Homo sapiens Cullin-5 (CUL5) (entries 1 to 253 of 761)

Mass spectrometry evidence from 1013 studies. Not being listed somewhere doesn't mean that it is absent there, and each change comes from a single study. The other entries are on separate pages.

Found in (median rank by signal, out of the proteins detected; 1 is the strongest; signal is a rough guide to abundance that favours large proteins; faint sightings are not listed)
- pheochromocytoma cells: rank 64 of 3600 (1 study)
- KURAMOCHI cells: rank 290 of 5100 (1 study)
- OVSAHO cells: rank 300 of 5000 (1 study)
- iPSC-derived neuronal cells: rank 400 of 7600 (1 study)
- IGROV1 cells: rank 360 of 5200 (1 study)
- placental villi: rank 290 of 3200 (1 study)
- mesangial cells: rank 460 of 6800 (1 study)
- placental villi (Homo sapiens with Zika virus): rank 330 of 3200 (1 study)
- oocytes: rank 270 of 1900 (1 study)
- 2-cell embryo: rank 510 of 6100 (1 study)
- synovial membrane: rank 550 of 7000 (1 study)
- OCI-Ly1 cells: rank 590 of 7900 (1 study)
- cervical squamous cell carcinoma cells: rank 580 of 6300 (1 study)
- iPSC-derived neural cells: rank 700 of 8300 (1 study)
- CaOV3 cells: rank 580 of 5000 (1 study)
- MCF7 and T47D cells: rank 700 of 7400 (1 study)
- MRC-5 cells (Homo sapiens with Simian adenovirus Y25 with Severe acute respiratory syndrome coronavirus 2): rank 640 of 5900 (1 study)
- NIH:OVCAR-3 cells: rank 620 of 4900 (1 study)
- bone marrow plasma cells: rank 700 of 5900 (1 study)
- ES-2 cells: rank 630 of 4800 (1 study)
- retinal pigment epithelium: rank 780 of 7100 (1 study)
- mammary epithelial and breast cancer cell lines: rank 610 of 4300 (1 study)
- osteosarcoma cells: rank 790 of 7100 (1 study)
- THP-1 macrophages (Homo sapiens with Vaccinia virus): rank 790 of 7200 (1 study)
- heart left ventricle: rank 780 of 6800 (2 studies, 700 to 850)
- nasal mucosa: rank 600 of 4000 (1 study)
- osteoblasts: rank 800 of 7100 (1 study)
- fibroblasts (Homo sapiens with Human betaherpesvirus 5): rank 790 of 6900 (1 study)
- HFFF-TERT fibroblasts (Homo sapiens with Human betaherpesvirus 5): rank 810 of 7000 (2 studies, 640 to 970)
- Ewing sarcoma xenograft tumors (Homo sapiens with Mus musculus): rank 740 of 5600 (1 study)
- fibroblasts (Homo sapiens with human cytomegalovirus): rank 800 of 6600 (1 study)
- LM2 cells: rank 860 of 7400 (1 study)
- cultured cancer cells: rank 930 of 8300 (1 study)
- LN-18 cells: rank 480 of 2300 (1 study)
- fibroblasts (Homo sapiens with Murine respirovirus): rank 880 of 7300 (1 study)
- HFFF-TERT fibroblasts (Homo sapiens with human cytomegalovirus): rank 790 of 5800 (1 study)
- testis: rank 800 of 5700 (1 study)
- NCI-H1568 cells: rank 900 of 7200 (1 study)
- iPSC-derived cardioids: rank 740 of 4600 (1 study)
- premotor cortex: rank 670 of 3700 (1 study)
- blood: rank 640 of 3400 (1 study)
- OECM-1 cells: rank 900 of 6700 (1 study)
- NALM-6 cells: rank 1000 of 8100 (1 study)
- prefrontal cortex: rank 820 of 5100 (2 studies, 780 to 840)
- germinal vesicle oocytes: rank 900 of 6000 (1 study)
- MEL202 R625G-DEG cells: rank 1100 of 7900 (1 study)
- BT-549 cells: rank 1000 of 7000 (3 studies, 960 to 1200)
- pleura: rank 900 of 5500 (1 study)
- lens: rank 360 of 880 (2 studies, 270 to 450)
- Panc 10.05 cells: rank 900 of 5500 (1 study)
- LNCaP AI cells: rank 1000 of 6700 (1 study)
- kidney tubulointerstitium: rank 1000 of 6800 (1 study)
- KBM-7 cells: rank 1100 of 7500 (1 study)
- MDA-MB-231-LM2 cells: rank 930 of 5600 (1 study)
- DKFZ-BT40 cells: rank 940 of 5600 (1 study)
- NCI-H929 cells: rank 1200 of 8500 (1 study)
- cortical organoids: rank 900 of 4900 (4 studies, 710 to 1400)
- giant cell tumor of bone cells: rank 1100 of 7000 (1 study)
- A549-hACE2 cells (Homo sapiens with Severe acute respiratory syndrome coronavirus 2): rank 1100 of 6700 (1 study)
- HFFF-TERT fibroblasts: rank 1100 of 6900 (2 studies, 1100 to 1200)
- ABC-1 cells: rank 790 of 3300 (1 study)
- kidney cortex: rank 1100 of 6200 (1 study)
- A549-hACE2 cells: rank 1100 of 6700 (1 study)
- HFFF-TERT fibroblasts (Homo sapiens with Vaccinia virus): rank 1200 of 6900 (2 studies, 1100 to 1300)
- low-grade serous ovarian cancer cells: rank 820 of 3400 (1 study)
- A673 cells: rank 1100 of 5900 (2 studies, 1000 to 1200)
- kidney tubules: rank 990 of 5000 (1 study)
- SNU-C5 cells (Homo sapiens with Escherichia coli): rank 1400 of 9100 (1 study)
- temporal cortex: rank 990 of 4800 (2 studies, 970 to 1000)
- HFFF2 cells (Homo sapiens with Human betaherpesvirus 5): rank 1200 of 6800 (1 study)
- iPSC-derived retinal pigment epithelium: rank 1300 of 7600 (1 study)
- induced neurons: rank 1100 of 5900 (5 studies, 710 to 1800)
- medulloblastoma tumor: rank 1300 of 8300 (1 study)
- SNU-C5 cells: rank 1300 of 8000 (1 study)
- midbrain organoids: rank 980 of 4400 (2 studies, 860 to 1100)
- SK-N-BE(2) cells: rank 1200 of 6600 (2 studies, 1100 to 1300)
- pancreatic tumor: rank 1400 of 8200 (2 studies, 1200 to 1500)
- urothelial cells (Homo sapiens with BK polyomavirus): rank 1300 of 7500 (1 study)
- urothelial cells: rank 1300 of 7500 (1 study)
- skeletal muscle fibers: rank 700 of 2200 (5 studies, 540 to 770)
- 1BR3-hTERT cells: rank 1300 of 7400 (1 study)
- red blood cells: rank 440 of 840 (3 studies, 420 to 580)
- frontal cortex: rank 950 of 3900 (4 studies, 760 to 1700)
- TIG-3 cells: rank 1200 of 6700 (1 study)
- MRC-5 cells: rank 1000 of 4700 (2 studies, 600 to 1500)
- lentoid bodies: rank 1400 of 8700 (1 study)
- neuroblastoma cells: rank 950 of 3800 (1 study)
- RC-K8 cells: rank 1400 of 7800 (1 study)
- B cells: rank 1100 of 4900 (2 studies, 620 to 1500)
- head and neck squamous cell carcinoma tumor: rank 1500 of 9200 (1 study)
- peripheral blood mononuclear cells: rank 1200 of 6100 (4 studies, 1000 to 2700)
- A375R cells: rank 1200 of 5600 (1 study)
- skin-derived mast cells: rank 1000 of 4100 (1 study)
- COR-L24 cells: rank 1500 of 8500 (1 study)
- HCCLM3 cells: rank 1200 of 5800 (1 study)
- LGG275 astrocytoma cells: rank 1200 of 5300 (1 study)
- placenta barrier model: rank 1400 of 7000 (1 study)
- dorsolateral prefrontal cortex: rank 880 of 2800 (1 study)
- left atrium: rank 1200 of 5300 (1 study)
- SK-OV-3 cells: rank 1200 of 4900 (2 studies, 340 to 2000)
- medulloblastoma: rank 1500 of 7700 (2 studies, 1300 to 1600)
- iPSC-derived astrocytes (Homo sapiens with JC polyomavirus): rank 1500 of 7600 (1 study)
- T47D cells: rank 1100 of 4300 (8 studies, middle half 930 to 1700)
- colorectal cancer organoids: rank 1300 of 6200 (3 studies, 1300 to 3000)
- HFFF2 cells: rank 1400 of 6700 (1 study)
- iPSC-derived dopaminergic neurons: rank 1600 of 8800 (1 study)
- LS1034 cells: rank 1500 of 7900 (1 study)
- cartilage chondrocytes: rank 940 of 3100 (1 study)
- cancer-associated fibroblasts: rank 1400 of 6700 (2 studies, 1000 to 1800)
- organotypic epidermis: rank 1400 of 6700 (1 study)
- SGBS preadipocytes: rank 870 of 2600 (1 study)
- right atrium: rank 1200 of 5200 (2 studies, 1100 to 1400)
- NB1 cells: rank 1600 of 8300 (2 studies, 1000 to 2100)
- cerebellum: rank 1100 of 3700 (5 studies, 810 to 1500)
- fibroblasts: rank 1500 of 7000 (4 studies, 780 to 2500)
- white matter: rank 1100 of 3600 (3 studies, 580 to 1300)
- renal proximal tubular epithelial cells (Homo sapiens with BK polyomavirus): rank 1500 of 7500 (1 study)
- renal proximal tubular epithelial cells: rank 1500 of 7500 (1 study)
- luminal progenitor cells: rank 1300 of 5800 (1 study)
- SW620 cells: rank 1400 of 6700 (4 studies, 1100 to 2300)
- pancreatic stellate cells: rank 1200 of 4200 (1 study)
- LPS141 cells: rank 1400 of 6600 (1 study)
- Ewing sarcoma cells: rank 1500 of 7300 (1 study)
- WM239A cells: rank 1500 of 7200 (1 study)
- A1847 cells: rank 1200 of 4400 (1 study)
- PNT1A cells: rank 1300 of 5300 (1 study)
- VCaP cells: rank 1400 of 6300 (2 studies, 920 to 1900)
- Caco-2 cells (Homo sapiens with Severe acute respiratory syndrome coronavirus 2): rank 1300 of 5100 (4 studies, 1200 to 1300)
- SW1990 cells: rank 1500 of 7000 (1 study)
- foreskin fibroblasts: rank 1600 of 7200 (1 study)
- bone marrow mesenchymal stem cells: rank 1400 of 5500 (2 studies, 850 to 1900)
- soleus muscle: rank 1300 of 4700 (2 studies, 1100 to 1400)
- SK-N-BE(2) cells (Homo sapiens with Human alphaherpesvirus 3): rank 1400 of 5600 (1 study)
- brainstem: rank 1200 of 4000 (1 study)
- blood platelets: rank 1000 of 3200 (3 studies, 940 to 1300)
- KM12SM cells: rank 1500 of 6700 (1 study)
- DKFZ-BT66 cells: rank 1400 of 5700 (1 study)
- Caco-2 cells: rank 1300 of 4900 (6 studies, 760 to 2500)
- kidney tubular epithelial cells: rank 1800 of 9200 (1 study)
- ME-1 cells: rank 1400 of 5800 (1 study)
- GP2d cells: rank 1500 of 6200 (1 study)
- hippocampal graft (Homo sapiens with Mus musculus): rank 1600 of 7600 (1 study)
- iPSC-derived cortical neurons: rank 1400 of 5500 (2 studies, 540 to 2300)
- JHOC-5 cells: rank 1600 of 6900 (2 studies, 340 to 2800)
- myocardium: rank 1000 of 2800 (1 study)
- MDA-MB-468 cells: rank 1500 of 6200 (4 studies, 990 to 1900)
- CD34+ hematopoietic stem/progenitor cells: rank 1600 of 7000 (1 study)
- circulating osteoprogenitor cells: rank 1000 of 2900 (1 study)
- cancer cell lines: rank 1600 of 6900 (2 studies, 1100 to 2200)
- UPMM2 cells: rank 1100 of 3000 (1 study)
- right ventricle myocardium: rank 1000 of 2600 (1 study)
- pericytes: rank 1600 of 6500 (1 study)
- A549 cells (Homo sapiens with Simian adenovirus Y25 with Severe acute respiratory syndrome coronavirus 2): rank 1600 of 6400 (1 study)
- NCI-H1975 cells: rank 1800 of 7900 (1 study)
- stem cell-derived cardiomyocyte aggregates: rank 1200 of 4000 (1 study)
- KM12C cells: rank 1600 of 6800 (1 study)
- pancreatic neuroendocrine neoplasm: rank 1700 of 7000 (1 study)
- JeKo-1 cells: rank 1500 of 5500 (1 study)
- prostate cancer cells: rank 1800 of 8400 (2 studies, 1800 to 1900)
- skin tumor: rank 1600 of 6500 (1 study)
- synovial fibroblasts: rank 1600 of 6000 (1 study)
- left ventricle myocardium: rank 1000 of 2700 (1 study)
- ovarian tumor: rank 1700 of 7300 (3 studies, 1300 to 1900)
- ARPE-19 cells: rank 1600 of 6600 (2 studies, 1200 to 2100)
- UPMM3 cells: rank 1200 of 3200 (1 study)
- MKL-1 cells (Homo sapiens with Merkel cell polyomavirus): rank 1300 of 3900 (1 study)
- LNCaP cells: rank 1600 of 6100 (6 studies, 770 to 2700)
- Hs 578T cells: rank 1500 of 5600 (2 studies, 850 to 2200)
- ovarian clear cell carcinoma cells: rank 1600 of 6100 (1 study)
- MAST109 cells: rank 1900 of 8700 (1 study)
- tumor: rank 1600 of 6200 (1 study)
- intestinal epithelial cell monolayers: rank 1500 of 5500 (1 study)
- BT-474 cells: rank 1600 of 5800 (4 studies, 1000 to 2400)
- type 2 skeletal muscle fibers: rank 900 of 1900 (1 study)
- dentate gyrus: rank 1400 of 4900 (1 study)
- skeletal muscle: rank 960 of 2200 (15 studies, middle half 830 to 1100)
- entorhinal cortex: rank 1400 of 4800 (1 study)
- TEX cells: rank 1700 of 6800 (1 study)
- SNU-423 cells: rank 1700 of 6600 (1 study)
- dermal microvascular endothelial cells: rank 1700 of 6700 (2 studies, 630 to 2800)
- OVCAR-8 cells: rank 1700 of 6300 (2 studies, 810 to 2600)
- articular chondrocytes: rank 1800 of 7200 (1 study)
- BT-20 cells: rank 1600 of 6000 (2 studies, 1400 to 1900)
- cerebral cortex: rank 1600 of 5500 (5 studies, 950 to 1700)
- LS180 cells: rank 2200 of 11000 (1 study)
- endothelial cells: rank 1400 of 4300 (1 study)
- EGI-1 cells: rank 1600 of 5800 (1 study)
- PC-3 cells: rank 1600 of 5800 (10 studies, middle half 1300 to 2000)
- CA1 region of hippocampus: rank 1600 of 5300 (1 study)
- blastocyst: rank 1600 of 5800 (1 study)
- neural stem cells: rank 2000 of 8400 (2 studies, 1700 to 2300)
- JJN-3 cells: rank 2000 of 8400 (1 study)
- cerebellar cortex: rank 840 of 1500 (1 study)
- KG-1a cells: rank 1700 of 6000 (1 study)
- glioblastoma tumor: rank 1200 of 3100 (1 study)
- MIA PaCa-2 cells: rank 1700 of 6100 (7 studies, 1100 to 2600)
- HPAC cells: rank 1700 of 6100 (1 study)
- valve interstitial cells: rank 2000 of 7600 (1 study)
- adipose tissue mast cells: rank 1200 of 3000 (1 study)
- thoracic aorta: rank 1900 of 6800 (1 study)
- muscle-tendon tissue: rank 1200 of 3000 (1 study)
- bone marrow mesenchymal progenitor cells: rank 1300 of 3500 (1 study)
- SK-MEL-28 cells: rank 2400 of 11000 (1 study)
- A-498 cells: rank 2000 of 7400 (1 study)
- brain: rank 1600 of 4700 (5 studies, 1300 to 2000)
- Calu-3 cells (Homo sapiens with Severe acute respiratory syndrome coronavirus 2): rank 2000 of 7400 (3 studies, 1600 to 3200)
- left ventricle: rank 1600 of 5000 (5 studies, 980 to 2600)
- liver spheroids: rank 1800 of 5900 (1 study)
- HLE-B3 cells: rank 1600 of 4600 (1 study)
- NCI-H660 cells: rank 2200 of 9500 (1 study)
- MCF10A cells: rank 1900 of 6800 (6 studies, 1200 to 3200)
- MFM223 and MDA-MB-231 cells: rank 1900 of 6900 (1 study)
- SUM159PT cells: rank 1700 of 5600 (5 studies, 1500 to 4100)
- iPSC-derived microglia: rank 1900 of 6500 (3 studies, 1400 to 2700)
- breast: rank 1800 of 5900 (3 studies, 1700 to 2100)
- hippocampus: rank 1500 of 4200 (3 studies, 1500 to 1700)
- CHME3 cells: rank 1400 of 3800 (1 study)
- pancreatic duct-like organoids: rank 1700 of 5200 (2 studies, 1300 to 2000)
- Mast97 cells: rank 2200 of 8700 (1 study)
- intestinal organoid monolayers (Homo sapiens with microbial community): rank 1900 of 6300 (1 study)
- podocytes: rank 1300 of 2900 (1 study)
- low-grade serous ovarian carcinoma cell lines: rank 1700 of 5500 (1 study)
- Panc-1 cells: rank 1900 of 6200 (6 studies, 960 to 2100)
- RKO cells: rank 2000 of 7000 (5 studies, 1400 to 3200)
- BLM cells: rank 2100 of 7700 (1 study)
- A2780 cells: rank 2000 of 7300 (3 studies, 300 to 2500)
- trophectoderm-like cells: rank 2200 of 8600 (1 study)
- stem cell-derived cerebral organoids: rank 1800 of 5600 (1 study)
- SU.86.86 cells: rank 2100 of 7900 (1 study)
- KCNR cells: rank 2300 of 8700 (1 study)
- T24 cells: rank 1800 of 5700 (3 studies, 1100 to 2900)
- Purkinje cells: rank 1400 of 3400 (1 study)
- HEK293T cells (Homo sapiens with Severe acute respiratory syndrome coronavirus 2): rank 1800 of 5200 (1 study)
- U2OS cells: rank 1900 of 5900 (16 studies, middle half 1700 to 2100)
- iPSC-derived cardiac cells: rank 2000 of 6800 (1 study)
- 22Rv1 cells: rank 1800 of 5200 (7 studies, 830 to 2600)
- naive T cells: rank 1800 of 5400 (1 study)
- BE(2)-C cells: rank 1800 of 5400 (2 studies, 1300 to 2400)
- myoblasts: rank 1400 of 3400 (1 study)
- PSN1 cells: rank 2300 of 8900 (1 study)
- metastatic pancreatic ductal adenocarcinoma tumor: rank 2100 of 7000 (1 study)
- HFF-1 cells (Homo sapiens with Human betaherpesvirus 5): rank 1800 of 5100 (1 study)
- K562 cells: rank 1900 of 6000 (22 studies, middle half 1500 to 2200)
- bone marrow mesenchymal stromal cells: rank 1700 of 4800 (2 studies, 1500 to 2000)
- SEM cells: rank 2200 of 8100 (1 study)
- Jurkat cells: rank 2000 of 6500 (13 studies, middle half 1700 to 3000)
- H441 cells: rank 2200 of 7700 (2 studies, 1900 to 2500)
- SH-SY5Y cells: rank 2200 of 7500 (13 studies, middle half 1700 to 2600)
- femoral artery: rank 1500 of 3600 (1 study)
- prostate: rank 1700 of 4700 (2 studies, 1500 to 1900)
- meningioma: rank 1200 of 2100 (1 study)
- MDA-MB-231 cells: rank 1700 of 4900 (30 studies, middle half 1300 to 2200)
- differentiated neurons: rank 1400 of 3200 (1 study)